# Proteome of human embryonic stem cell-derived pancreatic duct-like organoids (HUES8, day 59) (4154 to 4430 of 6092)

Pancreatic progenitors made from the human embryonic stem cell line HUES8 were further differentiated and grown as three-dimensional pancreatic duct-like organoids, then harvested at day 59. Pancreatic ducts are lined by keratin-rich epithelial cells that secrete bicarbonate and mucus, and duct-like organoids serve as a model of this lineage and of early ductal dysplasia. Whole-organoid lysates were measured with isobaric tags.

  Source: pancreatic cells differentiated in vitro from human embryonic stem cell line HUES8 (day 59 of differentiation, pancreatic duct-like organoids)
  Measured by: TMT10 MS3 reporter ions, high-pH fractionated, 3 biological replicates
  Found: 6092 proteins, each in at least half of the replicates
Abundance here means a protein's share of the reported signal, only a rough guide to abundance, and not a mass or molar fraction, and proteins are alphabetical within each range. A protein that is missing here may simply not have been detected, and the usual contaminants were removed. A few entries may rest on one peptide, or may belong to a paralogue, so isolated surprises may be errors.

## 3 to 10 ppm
Lysophosphatidic acid phosphatase type 6 (ACP6); Activin receptor type-2B (ACVR2B); 1-acyl-sn-glycerol-3-phosphate acyltransferase alpha (AGPAT1); Anterior gradient protein 3 (AGR3); AIM1L; A-kinase anchor protein 1, mitochondrial (AKAP1); Aldo-keto reductase family 1 member C3 (AKR1C3); Proline-rich AKT1 substrate 1 (AKT1S1); Anaphase-promoting complex subunit 4 (ANAPC4); Anoctamin-10 (ANO10); Aprataxin (APTX); Rho guanine nucleotide exchange factor 12 (ARHGEF12); LisH domain-containing protein ARMC9 (ARMC9); Splicing regulator ARVCF (ARVCF); Arf-GAP with SH3 domain, ANK repeat and PH domain-containing protein 3 (ASAP3).
Autophagy protein 5 (ATG5); V-type proton ATPase 116 kDa subunit a 2 (ATP6V0A2); ATP synthase mitochondrial F1 complex assembly factor 1 (ATPAF1); Transcription regulator protein BACH1 (BACH1); Bromodomain adjacent to zinc finger domain protein 1A (BAZ1A); Baculoviral IAP repeat-containing protein 2 (BIRC2); Biogenesis of lysosome-related organelles complex 1 subunit 4 (BLOC1S4); Mitotic checkpoint serine/threonine-protein kinase BUB1 (BUB1); C10orf32; C14orf2; Uncharacterized protein C1orf122 (C1orf122); C2 domain-containing protein 5 (C2CD5); Uncharacterized protein C3orf38 (C3orf38); C3orf58; Calcium-binding protein 39-like (CAB39L).
Splicing factor Cactin (CACTIN); Cell adhesion molecule 4 (CADM4); Calcium/calmodulin-dependent protein kinase kinase 2 (CAMKK2); Mitochondrial potassium channel (CCDC51); Coiled-coil domain-containing protein 91 (CCDC91); CD3EAP; Cdc42 effector protein 4 (CDC42EP4); Cyclin-dependent kinase 7 (CDK7); CDKN2AIP N-terminal-like protein (CDKN2AIPNL); CUGBP Elav-like family member 2 (CELF2); Centromere protein F (CENPF); Ceramide synthase 2 (CERS2); Chromodomain-helicase-DNA-binding protein 8 (CHD8); Rab proteins geranylgeranyltransferase component A 1 (CHM); Chondroitin sulfate synthase 2 (CHPF).
Chromosome transmission fidelity protein 18 homolog (CHTF18); Protein CLEC16A (CLEC16A); Polyribonucleotide 5'-hydroxyl-kinase Clp1 (CLP1); CKLF-like MARVEL transmembrane domain-containing protein 4 (CMTM4); CCR4-NOT transcription complex subunit 11 (CNOT11); CCR4-NOT transcription complex subunit 6 (CNOT6); COMM domain-containing protein 10 (COMMD10); COMM domain-containing protein 6 (COMMD6); COMM domain-containing protein 7 (COMMD7); Cytochrome c oxidase subunit 6A1, mitochondrial (COX6A1); Serine/threonine-protein phosphatase CPPED1 (CPPED1); CTAGE5; Cytochrome P450 20A1 (CYP20A1); Disabled homolog 2 (DAB2); Death domain-associated protein 6 (DAXX).
DDB1- and CUL4-associated factor 5 (DCAF5); Dephospho-CoA kinase domain-containing protein (DCAKD); DCN1-like protein 5 (DCUN1D5); Probable ATP-dependent RNA helicase DDX10 (DDX10); ATP-dependent RNA helicase DDX19B (DDX19B); Deoxyhypusine synthase (DHPS); Putative ATP-dependent RNA helicase DHX57 (DHX57); Uncharacterized protein DKFZp686L0695 (DKFZp686L0695); Dedicator of cytokinesis protein 5 (DOCK5); Dedicator of cytokinesis protein 9 (DOCK9); ER degradation-enhancing alpha-mannosidase-like protein 3 (EDEM3); Peroxisomal bifunctional enzyme (EHHADH); Etoposide-induced protein 2.4 homolog (EI24); Probable RNA-binding protein EIF1AD (EIF1AD); ER membrane protein complex subunit 4 (EMC4).
40-kDa huntingtin-associated protein (F8A1); FAM45A; FAST kinase domain-containing protein 5, mitochondrial (FASTKD5); Fibrillin-2 (FBN2); F-box only protein 22 (FBXO22); GDP-fucose protein O-fucosyltransferase 4 (FUT11); Frizzled-7 (FZD7); Transcription factor GATA-6 (GATA6); Ganglioside-induced differentiation-associated protein 1 (GDAP1); DNA replication complex GINS protein PSF3 (GINS3); Gap junction alpha-1 protein (GJA1); G patch domain-containing protein 4 (GPATCH4); Glypican-6 (GPC6); G-protein-signaling modulator 1 (GPSM1); Growth factor receptor-bound protein 7 (GRB7).
PTB domain-containing engulfment adapter protein 1 (GULP1); Huntingtin-interacting protein 1 (HIP1); Helicase-like transcription factor (HLTF); Heparan sulfate 2-O-sulfotransferase 1 (HS2ST1); Checkpoint protein HUS1 (HUS1); Iron-sulfur cluster assembly factor IBA57, mitochondrial (IBA57); Intraflagellar transport protein 74 homolog (IFT74); Interleukin-18 (IL18); Immortalization up-regulated protein (IMUP); Inhibitor of growth protein 4 (ING4); Integrator complex subunit 10 (INTS10); Integrator complex subunit 12 (INTS12); Integrator complex subunit 2 (INTS2); Interferon regulatory factor 6 (IRF6); Insulin receptor substrate 1 (IRS1).
Iron-sulfur cluster assembly 1 homolog, mitochondrial (ISCA1); Probable JmjC domain-containing histone demethylation protein 2C (JMJD1C); Bifunctional arginine demethylase and lysyl-hydroxylase JMJD6 (JMJD6); Katanin p60 ATPase-containing subunit A1 (KATNA1); Kelch-like ECH-associated protein 1 (KEAP1); Protein KHNYN (KHNYN); Kinesin-like protein KIF1C (KIF1C); Histone-lysine N-methyltransferase 2D (KMT2D); Kinetochore-associated protein 1 (KNTC1); Left-right determination factor 2 (LEFTY2); Protein lin-7 homolog A (LIN7A); LNP; LOH12CR1; LYR motif-containing protein 2 (LYRM2); LYR motif-containing protein 4 (LYRM4).
MAP/microtubule affinity-regulating kinase 3 (MARK3); Protein max (MAX); Myc-associated zinc finger protein (MAZ); Nucleotidyltransferase MB21D2 (MB21D2); Midkine (MDK); Mediator of RNA polymerase II transcription subunit 14 (MED14); Mediator of RNA polymerase II transcription subunit 16 (MED16); tRNA N(3)-cytidine methyltransferase METTL2B (METTL2B); rRNA N(6)-adenosine-methyltransferase METTL5 (METTL5); Calcium uptake protein 2, mitochondrial (MICU2); E3 ubiquitin-protein ligase makorin-2 (MKRN2); Malonyl-CoA decarboxylase, mitochondrial (MLYCD); MORC family CW-type zinc finger protein 3 (MORC3); Large ribosomal subunit protein uL10m (MRPL10); Small ribosomal subunit protein uS10m (MRPS10).
Small ribosomal subunit protein uS12m (MRPS12); Microtubule cross-linking factor 1 (MTCL1); E3 ubiquitin-protein ligase MYCBP2 (MYCBP2); Unconventional myosin-Vc (MYO5C); Neutral cholesterol ester hydrolase 1 (NCEH1); Kinetochore protein NDC80 homolog (NDC80); NADH dehydrogenase [ubiquinone] 1 beta subcomplex subunit 3 (NDUFB3); Nebulette (NEBL); NF-kappa-B inhibitor-interacting Ras-like protein 2 (NKIRAS2); Glycylpeptide N-tetradecanoyltransferase 2 (NMT2); COUP transcription factor 2 (NR2F2); Nuclear respiratory factor 1 (NRF1); E3 SUMO-protein ligase NSE2 (NSMCE2); Cytosolic 5'-nucleotidase 3A (NT5C3A); NEDD8 ultimate buster 1 (NUB1).
Oxidized purine nucleoside triphosphate hydrolase (NUDT1); Protein odr-4 homolog (ODR4); Origin recognition complex subunit 2 (ORC2); Origin recognition complex subunit 4 (ORC4); Oxysterol-binding protein-related protein 3 (OSBPL3); Deubiquitinase OTUD6B (OTUD6B); Polyadenylate-binding protein-interacting protein 2B (PAIP2B); POZ-, AT hook-, and zinc finger-containing protein 1 (PATZ1); Pre-B-cell leukemia transcription factor 3 (PBX3); Pterin-4-alpha-carbinolamine dehydratase (PCBD1); mRNA (2'-O-methyladenosine-N(6)-)-methyltransferase (PCIF1); Retinal rod rhodopsin-sensitive cGMP 3',5'-cyclic phosphodiesterase subunit delta (PDE6D); 6-phosphofructo-2-kinase/fructose-2,6-bisphosphatase 2 (PFKFB2); Glucose 1,6-bisphosphate synthase (PGM2L1); PHD finger protein 23 (PHF23).
E3 SUMO-protein ligase PIAS1 (PIAS1); Polycystin-2 (PKD2); Plakophilin-4 (PKP4); Plasminogen receptor (KT) (PLGRKT); Perilipin-2 (PLIN2); Proteolipid protein 2 (PLP2); DNA polymerase alpha subunit B (POLA2); DNA-directed RNA polymerase I subunit RPA2 (POLR1B); DNA-directed RNA polymerase I subunit RPA49 (POLR1E); DNA-directed RNA polymerase III subunit RPC3 (POLR3C); E3 ubiquitin-protein ligase PPP1R11 (PPP1R11); Protein phosphatase 1 regulatory subunit 12C (PPP1R12C); Neurabin-1 (PPP1R9A); Lysosomal thioesterase PPT2 (PPT2); Trypsin-2 (PRSS2).
Prostasin (PRSS8); Proteasome subunit beta type-8 (PSMB8); Proteasome assembly chaperone 4 (PSMG4); Tyrosine-protein phosphatase non-receptor type 9 (PTPN9); Glutamyl-tRNA(Gln) amidotransferase subunit A, mitochondrial (QRSL1); Sulfhydryl oxidase 2 (QSOX2); Ras-related protein Rab-6B (RAB6B); Prenylated Rab acceptor protein 1 (RABAC1); RAF proto-oncogene serine/threonine-protein kinase (RAF1); RalA-binding protein 1 (RALBP1); Ral GTPase-activating protein subunit alpha-1 (RALGAPA1); Ran-binding protein 10 (RANBP10); Probable RNA-binding protein 19 (RBM19); REST corepressor 2 (RCOR2); Receptor expression-enhancing protein 4 (REEP4).
Arginine-glutamic acid dipeptide repeats protein (RERE); Raftlin (RFTN1); MHC class II regulatory factor RFX1 (RFX1); RanBP2-like and GRIP domain-containing protein 3 (RGPD3); E3 ubiquitin-protein ligase RING1 (RING1); RAD50-interacting protein 1 (RINT1); Receptor-interacting serine/threonine-protein kinase 2 (RIPK2); Ribosome production factor 2 homolog (RPF2); Ribonuclease P protein subunit p40 (RPP40); Pseudouridylate synthase RPUSD2 (RPUSD2); NAD(P)H oxidoreductase RTN4IP1, mitochondrial (RTN4IP1); Protein RUFY3 (RUFY3); Protein Smaug homolog 2 (SAMD4B); Histone deacetylase complex subunit SAP130 (SAP130); Histone deacetylase complex subunit SAP30 (SAP30).
Myotubularin-related protein 5 (SBF1); Protein SCO1 homolog, mitochondrial (SCO1); SELM; Histone-lysine N-methyltransferase SETD7 (SETD7); Vesicle transport protein SFT2B (SFT2D2); SGK223; Protein Shroom3 (SHROOM3); Sialate O-acetylesterase (SIAE); NAD-dependent protein deacylase sirtuin-5, mitochondrial (SIRT5); Histone RNA hairpin-binding protein (SLBP); Solute carrier family 12 member 4 (SLC12A4); Anion exchange protein 2 (SLC4A2); SLC9A3R2; Sperm-associated antigen 1 (SPAG1); Spastin (SPAST).
Kinetochore protein Spc24 (SPC24); SPRY domain-containing protein 7 (SPRYD7); Stonin-2 (STON2); STX16-NPEPL1; Surfeit locus protein 1 (SURF1); Polycomb protein SUZ12 (SUZ12); Synaptojanin-2 (SYNJ2); Synergin gamma (SYNRG); Tumor-associated calcium signal transducer 2 (TACSTD2); Transcription initiation factor TFIID subunit 10 (TAF10); Transcription initiation factor TFIID subunit 5 (TAF5); Transcription initiation factor TFIID subunit 9B (TAF9B); Threonine--tRNA ligase, mitochondrial (TARS2); TATA-box-binding protein (TBP); Transcription factor 7-like 2 (TCF7L2).
Tyrosyl-DNA phosphodiesterase 1 (TDP1); Telomere length regulation protein TEL2 homolog (TELO2); Threonine synthase-like 1 (THNSL1); Mitochondrial import inner membrane translocase subunit Tim23 (TIMM23); Tight junction protein ZO-3 (TJP3); Transducin-like enhancer protein 1 (TLE1); Protein TMED8 (TMED8); Transmembrane protein 214 (TMEM214); Transmembrane protein 245 (TMEM245); Mechanosensitive cation channel TMEM63A (TMEM63A); Trinucleotide repeat-containing gene 6B protein (TNRC6B); Target of EGR1 protein 1 (TOE1); TOR1AIP2; Trafficking protein particle complex subunit 2-like protein (TRAPPC2L); Tripartite motif-containing protein 26 (TRIM26).
tRNA (guanine(37)-N(1))-methyltransferase (TRMT5); Tetratricopeptide repeat protein 19, mitochondrial (TTC19); Ubiquitin-like protein 7 (UBL7); Putative E3 ubiquitin-protein ligase UBR7 (UBR7); Ubiquitin-conjugating enzyme E2 variant 3 (UEVLD); UDP-glucose:glycoprotein glucosyltransferase 2 (UGGT2); E3 ubiquitin-protein ligase UHRF2 (UHRF2); Regulator of nonsense transcripts 3B (UPF3B); Unconventional prefoldin RPB5 interactor 1 (URI1); UDP-glucuronic acid decarboxylase 1 (UXS1); Vam6/Vps39-like protein (VPS39); von Willebrand factor A domain-containing protein 5A (VWA5A); VWA9; Tryptophan--tRNA ligase, mitochondrial (WARS2); WASH complex subunit 3 (WASHC3).
WD repeat and FYVE domain-containing protein 3 (WDFY3); WD repeat-containing protein 87 (WDR87); ATP-dependent zinc metalloprotease YME1L1 (YME1L1); Palmitoyltransferase ZDHHC13 (ZDHHC13); Zinc finger protein 516 (ZNF516); Zinc finger protein 618 (ZNF618); Zinc finger protein 787 (ZNF787).